Caenorhabditis elegans mpst-3 MercaptoPyruvate SulfurTransferase homolog

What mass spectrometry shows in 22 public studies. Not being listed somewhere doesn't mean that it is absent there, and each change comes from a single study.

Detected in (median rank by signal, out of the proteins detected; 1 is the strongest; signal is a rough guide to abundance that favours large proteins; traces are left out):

• whole worm: #290 of 1400 (1 study)
• intestine: #820 of 2100 (1 study)
• whole organism: #1300 of 4100 (6 studies, 66 to 3100)
• gonad: #990 of 2500 (1 study)
• whole animal: #1500 of 4700 (4 studies, 590 to 2600)
• dauer larva: #1300 of 3100 (1 study)
• larva: #1400 of 3300 (1 study)
• whole body: #2400 of 5100 (5 studies, 830 to 2700)
• young adult: #2600 of 5200 (2 studies, 2400 to 2800)

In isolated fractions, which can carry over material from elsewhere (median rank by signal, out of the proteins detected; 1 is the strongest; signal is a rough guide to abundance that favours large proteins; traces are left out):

• whole-animal lysate, insoluble fraction: #580 of 2700 (1 study)
• whole-animal lysate, soluble fraction: #980 of 4000 (1 study)

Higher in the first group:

• adult day 12 vs adult day 2, both control RNAi, in whole adult Caenorhabditis elegans worms fed E. coli HT115: 1.9× (n=5)
• vhl-1(ok161) mutant vs wild type, in young adult Caenorhabditis elegans worms: 43× (n=3)

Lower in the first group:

• adult day 10 vs adult day 5, in single whole adult Caenorhabditis elegans worms: 2× (n=10)
• added Hsp16.2 vs no added chaperone, in insoluble fraction of lysate from non-synchronized hsp-17 deletion Caenorhabditis elegans heated at 37 °C: 1.9× (n=4)
• added Sip1 vs no added chaperone, in insoluble fraction of lysate from non-synchronized hsp-17 deletion Caenorhabditis elegans heated at 37 °C: 2.2× (n=4)
• 200 µg/mL silica nanoparticles vs water mock control, in whole 4-day-old adult Caenorhabditis elegans EG1285 unc-47p::GFP GABAergic reporter worms: 1.8× (n=6)